## Bacteroides thetaiotaomicron BT_1366 (DUF3352 domain-containing protein)

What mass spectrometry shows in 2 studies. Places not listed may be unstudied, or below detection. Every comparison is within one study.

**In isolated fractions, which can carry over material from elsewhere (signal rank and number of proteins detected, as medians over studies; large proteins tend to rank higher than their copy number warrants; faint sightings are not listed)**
- cultured cells, membranes; no. 520 of 3200 (1 study)

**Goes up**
- BT1221 (G6PDH) deletion vs wild type — whole cells of Bacteroides thetaiotaomicron VPI-5482 — quantified only in ΔG6PDH (n=6)
- rokA (glucokinase) deletion vs wild type — whole cells of Bacteroides thetaiotaomicron VPI-5482 — quantified only in Δglk (n=5)

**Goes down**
- ppGpp0 in rokA deletion vs rokA deletion alone — whole cells of Bacteroides thetaiotaomicron VPI-5482 — 1.7× (n=5)